== FABP5 (FABP domain-containing protein), Gallus gallus ==

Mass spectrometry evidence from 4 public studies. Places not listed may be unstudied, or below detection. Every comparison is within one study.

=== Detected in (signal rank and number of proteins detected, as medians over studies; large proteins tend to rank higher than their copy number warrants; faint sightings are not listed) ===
- DT40 cells: rank 690 of 6100 (1 study)
- bursa of Fabricius (Gallus gallus with Reticuloendotheliosis virus): rank 1700 of 5600 (1 study)
- midbrain: rank 2000 of 5800 (1 study)
- liver: rank 3600 of 5300 (1 study)